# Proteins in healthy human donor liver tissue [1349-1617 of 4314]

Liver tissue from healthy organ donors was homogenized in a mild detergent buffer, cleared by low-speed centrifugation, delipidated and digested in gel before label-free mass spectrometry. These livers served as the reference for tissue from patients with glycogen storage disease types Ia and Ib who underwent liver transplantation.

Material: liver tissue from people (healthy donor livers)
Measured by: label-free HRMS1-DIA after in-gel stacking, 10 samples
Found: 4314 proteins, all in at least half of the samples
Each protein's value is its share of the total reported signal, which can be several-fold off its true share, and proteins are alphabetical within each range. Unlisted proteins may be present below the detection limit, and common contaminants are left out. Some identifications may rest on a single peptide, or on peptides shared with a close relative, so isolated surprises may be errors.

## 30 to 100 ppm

| symbol | protein id | description |
| --- | --- | --- |
| ABCA6 | Q8N139 | ATP-binding cassette sub-family A member 6 |
| ABCC6 | O95255 | ATP-binding cassette sub-family C member 6 |
| ACOX3 | O15254 | Peroxisomal acyl-coenzyme A oxidase 3 |
| ACP1 | P24666 | Low molecular weight phosphotyrosine protein phosphatase |
| ACSF3 | Q4G176 | Malonate--CoA ligase ACSF3, mitochondrial |
| ACSL3 | O95573 | Fatty acid CoA ligase Acsl3 |
| AFMID | Q63HM1 | Kynurenine formamidase |
| AGPS | O00116 | Alkyldihydroxyacetonephosphate synthase, peroxisomal |
| AHCYL1 | O43865 | S-adenosylhomocysteine hydrolase-like protein 1 |
| AKR1B1 | P15121 | Aldo-keto reductase family 1 member B1 |
| ALDH18A1 | P54886 | Delta-1-pyrroline-5-carboxylate synthase |
| ALG2 | Q9H553 | Alpha-1,3/1,6-mannosyltransferase ALG2 |
| AMACR | Q9UHK6 | Alpha-methylacyl-CoA racemase |
| AP3D1 | O14617 | AP-3 complex subunit delta-1 |
| APBB1IP | Q7Z5R6 | Amyloid beta A4 precursor protein-binding family B member 1-interacting protein |
| APOC1 | P02654 | Apolipoprotein C-I |
| APOE | P02649 | Apolipoprotein E |
| APOL2 | Q9BQE5 | Apolipoprotein L2 |
| ARF5 | P84085 | ADP-ribosylation factor 5 |
| ASMTL | O95671 | Probable bifunctional dTTP/UTP pyrophosphatase/methyltransferase protein |
| ATP13A1 | Q9HD20 | Endoplasmic reticulum transmembrane helix translocase |
| ATP5F1D | P30049 | ATP synthase F(1) complex subunit delta, mitochondrial |
| ATP5F1E/ATP5F1EP2 | P56381 | ATP synthase F(1) complex subunit epsilon, mitochondrial |
| ATPAF2 | Q8N5M1 | ATP synthase mitochondrial F1 complex assembly factor 2 |
| B2M | P61769 | Beta-2-microglobulin |
| BBOX1 | O75936 | Gamma-butyrobetaine dioxygenase |
| C10orf67 | Q8IYJ2 | Uncharacterized protein C10orf67, mitochondrial |
| C1R | P00736 | Complement C1r subcomponent |
| C2orf72 | A6NCS6 | Uncharacterized protein C2orf72 |
| C8orf82 | Q6P1X6 | UPF0598 protein C8orf82 |
| CAB39 | Q9Y376 | Calcium-binding protein 39 |
| CAMK2D | Q13557 | Calcium/calmodulin-dependent protein kinase type II subunit delta |
| CAPN2 | P17655 | Calpain-2 catalytic subunit |
| CARS1 | P49589 | Cysteine--tRNA ligase, cytoplasmic |
| CCDC47 | Q96A33 | PAT complex subunit CCDC47 |
| CCS | O14618 | Copper chaperone for superoxide dismutase |
| CD302 | Q8IX05 | CD302 antigen |
| CD9 | P21926 | CD9 antigen |
| CFH | P08603 | Complement factor H |
| CHCHD3 | Q9NX63 | MICOS complex subunit MIC19 |
| CISD1 | Q9NZ45 | CDGSH iron-sulfur domain-containing protein 1 |
| CLEC4M | Q9H2X3 | C-type lectin domain family 4 member M |
| CLIC2 | O15247 | Chloride intracellular channel protein 2 |
| CLPP | Q16740 | ATP-dependent Clp protease proteolytic subunit, mitochondrial |
| CLPTM1L | Q96KA5 | Lipid scramblase CLPTM1L |
| CNOT1 | A5YKK6 | CCR4-NOT transcription complex subunit 1 |
| COL6A2 | P12110 | Collagen alpha-2(VI) chain |
| COMMD3 | Q9UBI1 | COMM domain-containing protein 3 |
| COQ9 | O75208 | Ubiquinone biosynthesis protein COQ9, mitochondrial |
| CPNE1 | Q99829 | Copine-1 |
| CRK | P46108 | Adapter molecule crk |
| CSNK2A1 | P68400 | Casein kinase II subunit alpha |
| CYB5B | O43169 | Cytochrome b5 type B |
| CYFIP1 | Q7L576 | Cytoplasmic FMR1-interacting protein 1 |
| CZIB | Q9NWV4 | CXXC motif containing zinc binding protein |
| DBNL | Q9UJU6 | Drebrin-like protein |
| DDX19A | Q9NUU7 | ATP-dependent RNA helicase DDX19A |
| DDX43 | Q9NXZ2 | Probable ATP-dependent RNA helicase DDX43 |
| DKC1 | O60832 | H/ACA ribonucleoprotein complex subunit DKC1 |
| DNM2 | P50570 | Dynamin-2 |
| DPP3 | Q9NY33 | Dipeptidyl peptidase 3 |
| DPYD | Q12882 | Dihydropyrimidine dehydrogenase [NADP(+)] |
| DSP | P15924 | Desmoplakin |
| DYNLL1 | P63167 | Dynein light chain 1, cytoplasmic |
| EARS2 | Q5JPH6 | Nondiscriminating glutamyl-tRNA synthetase EARS2, mitochondrial |
| EGLN1 | Q9GZT9 | Egl nine homolog 1 |
| EIF2B3 | Q9NR50 | Translation initiation factor eIF2B subunit gamma |
| EIF2B5 | Q13144 | Translation initiation factor eIF2B subunit epsilon |
| EIF3G | O75821 | Eukaryotic translation initiation factor 3 subunit G |
| EIF3H | O15372 | Eukaryotic translation initiation factor 3 subunit H |
| EIF4A2 | Q14240 | Eukaryotic initiation factor 4A-II |
| EIF4E | P06730 | Eukaryotic translation initiation factor 4E |
| ELANE | P08246 | Neutrophil elastase |
| ERLIN2 | O94905 | Erlin-2 |
| ESYT1 | Q9BSJ8 | Extended synaptotagmin-1 |
| ETF1 | P62495 | Eukaryotic peptide chain release factor subunit 1 |
| F13A1 | P00488 | Coagulation factor XIII A chain |
| F2 | P00734 | Prothrombin |
| F9 | P00740 | Coagulation factor IX |
| FAU | P62861 | Ubiquitin-like FUBI-ribosomal protein eS30 fusion protein |
| FCER1G | P30273 | High affinity immunoglobulin epsilon receptor subunit gamma |
| FDFT1 | P37268 | Squalene synthase |
| FGGY | Q96C11 | FGGY carbohydrate kinase domain-containing protein |
| FLAD1 | Q8NFF5 | FAD synthase |
| FUCA1 | P04066 | Tissue alpha-L-fucosidase |
| GBP1 | P32455 | Guanylate-binding protein 1 |
| GC | P02774 | Vitamin D-binding protein |
| GCN1 | Q92616 | Stalled ribosome sensor GCN1 |
| GCSH | P23434 | Glycine cleavage system H protein, mitochondrial |
| GET3 | O43681 | ATPase GET3 |
| GFM1 | Q96RP9 | Elongation factor G, mitochondrial |
| GFUS | Q13630 | GDP-L-fucose synthase |
| GGT5 | P36269 | Glutathione hydrolase 5 proenzyme |
| GIMAP8 | Q8ND71 | GTPase IMAP family member 8 |
| GLS2 | Q9UI32 | Glutaminase liver isoform, mitochondrial |
| GMFB | P60983 | Glia maturation factor beta |
| GNAS | P63092 | Guanine nucleotide-binding protein G(s) subunit alpha isoforms short |
| GNPDA1 | P46926 | Glucosamine-6-phosphate deaminase 1 |
| GPAM | Q9HCL2 | Glycerol-3-phosphate acyltransferase 1, mitochondrial |
| GPHN | Q9NQX3 | Gephyrin |
| GPNMB | Q14956 | Transmembrane glycoprotein NMB |
| GPS1 | Q13098 | COP9 signalosome complex subunit 1 |
| H2AC21 | Q8IUE6 | Histone H2A type 2-B |
| HACL1 | Q9UJ83 | 2-hydroxyacyl-CoA lyase 1 |
| HLA-B | P01889 | HLA class I histocompatibility antigen, B alpha chain |
| HLA-DRA | P01903 | HLA class II histocompatibility antigen, DR alpha chain |
| HMGB1 | P09429 | High mobility group protein B1 |
| HNRNPH2 | P55795 | Heterogeneous nuclear ribonucleoprotein H2 |
| HNRNPUL1 | Q9BUJ2 | Heterogeneous nuclear ribonucleoprotein U-like protein 1 |
| HNRNPUL2 | Q1KMD3 | Heterogeneous nuclear ribonucleoprotein U-like protein 2 |
| HSD17B7 | P56937 | 3-keto-steroid reductase/17-beta-hydroxysteroid dehydrogenase 7 |
| HSD3B7 | Q9H2F3 | 3 beta-hydroxysteroid dehydrogenase type 7 |
| IDE | P14735 | Insulin-degrading enzyme |
| IGHM | P01871 | Immunoglobulin heavy constant mu |
| IGKV2D-24/IGKV2-24 | A0A075B6R9 | Probable non-functional immunoglobulin kappa variable 2D-24 |
| IPO4 | Q8TEX9 | Importin-4 |
| IPO7 | O95373 | Importin-7 |
| ITIH1 | P19827 | Inter-alpha-trypsin inhibitor heavy chain H1 |
| ITIH4 | Q14624 | Inter-alpha-trypsin inhibitor heavy chain H4 |
| JUP | P14923 | Junction plakoglobin |
| KDSR | Q06136 | 3-ketodihydrosphingosine reductase |
| KHSRP | Q92945 | Far upstream element-binding protein 2 |
| KPNA4 | O00629 | Importin subunit alpha-3 |
| KRAS | P01116 | GTPase KRas |
| KRTCAP2 | Q8N6L1 | Dolichyl-diphosphooligosaccharide--protein glycosyltransferase subunit KCP2 |
| KTN1 | Q86UP2 | Kinectin |
| L2HGDH | Q9H9P8 | L-2-hydroxyglutarate dehydrogenase, mitochondrial |
| LANCL1 | O43813 | Glutathione S-transferase LANCL1 |
| LARS1 | Q9P2J5 | Leucine--tRNA ligase, cytoplasmic |
| LASP1 | Q14847 | LIM and SH3 domain protein 1 |
| LBP | P18428 | Lipopolysaccharide-binding protein |
| LETM1 | O95202 | Mitochondrial proton/calcium exchanger protein |
| LIMS2 | Q7Z4I7 | LIM and senescent cell antigen-like-containing domain protein 2 |
| LYPLAL1 | Q5VWZ2 | Lysophospholipase-like protein 1 |
| MAGT1 | Q9H0U3 | Dolichyl-diphosphooligosaccharide--protein glycosyltransferase subunit MAGT1 |
| MAIP1 | Q8WWC4 | m-AAA protease-interacting protein 1, mitochondrial |
| MAL2 | Q969L2 | Protein MAL2 |
| MAP2K1 | Q02750 | Dual specificity mitogen-activated protein kinase kinase 1 |
| MATR3 | P43243 | Matrin-3 |
| MEMO1 | Q9Y316 | Protein MEMO1 |
| MESD | Q14696 | LRP chaperone MESD |
| METAP1 | P53582 | Methionine aminopeptidase 1 |
| MGLL | Q99685 | Monoglyceride lipase |
| MMAA | Q8IVH4 | Methylmalonic aciduria type A protein, mitochondrial |
| MSMO1 | Q15800 | Methylsterol monooxygenase 1 |
| MT-ND4 | P03905 | NADH-ubiquinone oxidoreductase chain 4 |
| MTHFS | P49914 | 5-formyltetrahydrofolate cyclo-ligase |
| MVD | P53602 | Diphosphomevalonate decarboxylase |
| MYL6 | P60660 | Myosin light polypeptide 6 |
| MYO18A | Q92614 | Unconventional myosin-XVIIIa |
| NAGA | P17050 | Alpha-N-acetylgalactosaminidase |
| NAP1L4 | Q99733 | Nucleosome assembly protein 1-like 4 |
| NDUFA5 | Q16718 | NADH dehydrogenase [ubiquinone] 1 alpha subcomplex subunit 5 |
| NDUFB5 | O43674 | NADH dehydrogenase [ubiquinone] 1 beta subcomplex subunit 5, mitochondrial |
| NDUFC2 | O95298 | NADH dehydrogenase [ubiquinone] 1 subunit C2 |
| NLN | Q9BYT8 | Neurolysin, mitochondrial |
| NLRP7/NLRP2 | Q8WX94 | NACHT, LRR and PYD domains-containing protein 7 |
| NOP58 | Q9Y2X3 | Nucleolar protein 58 |
| NUDC | Q9Y266 | Nuclear migration protein nudC |
| OCIAD2 | Q56VL3 | OCIA domain-containing protein 2 |
| ODR4 | Q5SWX8 | Protein odr-4 homolog |
| OGDHL | Q9ULD0 | 2-oxoglutarate dehydrogenase-like, mitochondrial |
| OPA1 | O60313 | Dynamin-like GTPase OPA1, mitochondrial |
| OTUB1 | Q96FW1 | Ubiquitin thioesterase OTUB1 |
| PACSIN2 | Q9UNF0 | Protein kinase C and casein kinase substrate in neurons protein 2 |
| PAFAH1B1 | P43034 | Platelet-activating factor acetylhydrolase IB subunit beta |
| PAFAH1B2 | P68402 | Platelet-activating factor acetylhydrolase IB subunit alpha2 |
| PAK2 | Q13177 | Serine/threonine-protein kinase PAK 2 |
| PARP1 | P09874 | Poly [ADP-ribose] polymerase 1 |
| PDF | Q9HBH1 | Peptide deformylase, mitochondrial |
| PDK2 | Q15119 | [Pyruvate dehydrogenase (acetyl-transferring)] kinase isozyme 2, mitochondrial |
| PDLIM1 | O00151 | PDZ and LIM domain protein 1 |
| PES1 | O00541 | Pescadillo homolog |
| PGM3 | O95394 | Phosphoacetylglucosamine mutase |
| PHKB | Q93100 | Phosphorylase b kinase regulatory subunit beta |
| PHKG2 | P15735 | Phosphorylase b kinase gamma catalytic chain, liver/testis isoform |
| PIK3AP1 | Q6ZUJ8 | Phosphoinositide 3-kinase adapter protein 1 |
| PITRM1 | Q5JRX3 | Presequence protease, mitochondrial |
| PLIN3 | O60664 | Perilipin-3 |
| PLS1 | Q14651 | Plastin-1 |
| PMM2 | O15305 | Phosphomannomutase 2 |
| PPCS | Q9HAB8 | Phosphopantothenate--cysteine ligase |
| PPOX | P50336 | Protoporphyrinogen oxidase |
| PPP1R7 | Q15435 | Protein phosphatase 1 regulatory subunit 7 |
| PPP2R2A | P63151 | Serine/threonine-protein phosphatase 2A 55 kDa regulatory subunit B alpha isoform |
| PREP | P48147 | Prolyl endopeptidase |
| PRG2 | P13727 | Bone marrow proteoglycan |
| PRPF19 | Q9UMS4 | Pre-mRNA-processing factor 19 |
| PRPF8 | Q6P2Q9 | Pre-mRNA-processing-splicing factor 8 |
| PRPS2 | P11908 | Ribose-phosphate pyrophosphokinase 2 |
| PSAP | P07602 | Prosaposin |
| PSMC4 | P43686 | 26S proteasome regulatory subunit 6B |
| PTGES2 | Q9H7Z7 | Prostaglandin E synthase 2 |
| QNG1 | Q5T6V5 | Queuosine 5'-phosphate N-glycosylase/hydrolase |
| RAB1A | P62820 | Ras-related protein Rab-1A |
| RAB5C | P51148 | Ras-related protein Rab-5C |
| RAB8A | P61006 | Ras-related protein Rab-8A |
| RAB8B | Q92930 | Ras-related protein Rab-8B |
| RAD50 | Q92878 | DNA repair protein RAD50 |
| RALA | P11233 | Ras-related protein Ral-A |
| RANBP1 | P43487 | Ran-specific GTPase-activating protein |
| RBBP9 | O75884 | Serine hydrolase RBBP9 |
| RBKS | Q9H477 | Ribokinase |
| RBM4 | Q9BWF3 | RNA-binding protein 4 |
| RBM47 | A0AV96 | RNA-binding protein 47 |
| RDH10 | Q8IZV5 | Retinol dehydrogenase 10 |
| RETREG3 | Q86VR2 | Reticulophagy regulator 3 |
| RO60 | P10155 | RNA-binding protein RO60 |
| RPE | Q96AT9 | Ribulose-phosphate 3-epimerase |
| RUVBL1 | Q9Y265 | RuvB-like 1 |
| S100A9 | P06702 | Protein S100-A9 |
| SACM1L | Q9NTJ5 | Phosphatidylinositol-3-phosphatase SAC1 |
| SCAMP2 | O15127 | Secretory carrier-associated membrane protein 2 |
| SCO1 | O75880 | Protein SCO1 homolog, mitochondrial |
| SCRN2 | Q96FV2 | Secernin-2 |
| SEC11C | Q9BY50 | Signal peptidase complex catalytic subunit SEC11C |
| SEC23IP | Q9Y6Y8 | SEC23-interacting protein |
| SEC24A | O95486 | Protein transport protein Sec24A |
| SEL1L | Q9UBV2 | Protein sel-1 homolog 1 |
| SERPINB1 | P30740 | Leukocyte elastase inhibitor |
| SERPINH1 | P50454 | Serpin H1 |
| SF3A3 | Q12874 | Splicing factor 3A subunit 3 |
| SF3B3 | Q15393 | Splicing factor 3B subunit 3 |
| SGPL1 | O95470 | Sphingosine-1-phosphate lyase 1 |
| SH3BGRL2 | Q9UJC5 | SH3 domain-binding glutamic acid-rich-like protein 2 |
| SLC13A5 | Q86YT5 | Na(+)/citrate cotransporter |
| SLC25A6 | P12236 | ADP/ATP translocase 3 |
| SLC67A1 | Q96BI1 | Solute carrier family 67 member A1 |
| SLIRP | Q9GZT3 | SRA stem-loop-interacting RNA-binding protein, mitochondrial |
| SMIM20 | Q8N5G0 | Small integral membrane protein 20 |
| SNRNP200 | O75643 | U5 small nuclear ribonucleoprotein 200 kDa helicase |
| SNRNP70 | P08621 | U1 small nuclear ribonucleoprotein 70 kDa |
| SNRPD3 | P62318 | Small nuclear ribonucleoprotein Sm D3 |
| SNTB1 | Q13884 | Beta-1-syntrophin |
| SNU13 | P55769 | NHP2-like protein 1 |
| SNX1 | Q13596 | Sorting nexin-1 |
| SNX2 | O60749 | Sorting nexin-2 |
| SNX3 | O60493 | Sorting nexin-3 |
| SNX5 | Q9Y5X3 | Sorting nexin-5 |
| SRP54 | P61011 | Signal recognition particle subunit SRP54 |
| SRP68 | Q9UHB9 | Signal recognition particle subunit SRP68 |
| SRP72 | O76094 | Signal recognition particle subunit SRP72 |
| SRSF5 | Q13243 | Serine/arginine-rich splicing factor 5 |
| SRSF7 | Q16629 | Serine/arginine-rich splicing factor 7 |
| SSR3 | Q9UNL2 | Translocon-associated protein subunit gamma |
| SUGT1 | Q9Y2Z0 | Protein SGT1 homolog |
| SULT1A2 | P50226 | Sulfotransferase 1A2 |
| SULT1B1 | O43704 | Sulfotransferase 1B1 |
| SUMF2 | Q8NBJ7 | Inactive C-alpha-formylglycine-generating enzyme 2 |
| TBC1D20 | Q96BZ9 | TBC1 domain family member 20 |
| TBL2 | Q9Y4P3 | Transducin beta-like protein 2 |
| TMED4 | Q7Z7H5 | Transmembrane emp24 domain-containing protein 4 |
| TMEM43 | Q9BTV4 | Transmembrane protein 43 |
| TNPO1 | Q92973 | Transportin-1 |
| TOLLIP | Q9H0E2 | Toll-interacting protein |
| TOMM22 | Q9NS69 | Mitochondrial import receptor subunit TOM22 homolog |
| TPM1 | P09493 | Tropomyosin alpha-1 chain |
| TPSB2/TPSAB1 | P20231 | Tryptase beta-2 |
| UBA6 | A0AVT1 | Ubiquitin-like modifier-activating enzyme 6 |
| UBE2K | P61086 | Ubiquitin-conjugating enzyme E2 K |
| UBE2L3 | P68036 | Ubiquitin-conjugating enzyme E2 L3 |
| UBE2M | P61081 | NEDD8-conjugating enzyme Ubc12 |
| UFM1 | P61960 | Ubiquitin-fold modifier 1 |
| UGT2A3 | Q6UWM9 | UDP-glucuronosyltransferase 2A3 |
| UROD | P06132 | Uroporphyrinogen decarboxylase |
| USP9X | Q93008 | Ubiquitin carboxyl-terminal hydrolase 9X |
| VTN | P04004 | Vitronectin |
| VWA8 | A3KMH1 | von Willebrand factor A domain-containing protein 8 |
| YWHAH | Q04917 | 14-3-3 protein eta |